**A0A0K8RKK9 (Putative glutaredoxin), Ixodes ricinus**

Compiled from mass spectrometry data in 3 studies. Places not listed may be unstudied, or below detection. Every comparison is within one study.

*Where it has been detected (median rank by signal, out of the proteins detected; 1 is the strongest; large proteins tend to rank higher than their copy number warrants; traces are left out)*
* hemocytes	#100 of 220 (1 study)
* midgut	#440 of 940 (2 studies, 350 to 530)

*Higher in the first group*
* midgut of adult female Ixodes ricinus ticks; 6 days after detachment vs unfed: 2.7-fold (n=3)

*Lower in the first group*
* midgut of Ixodes ricinus nymphs; fully fed vs unfed: 4.9-fold (n=3)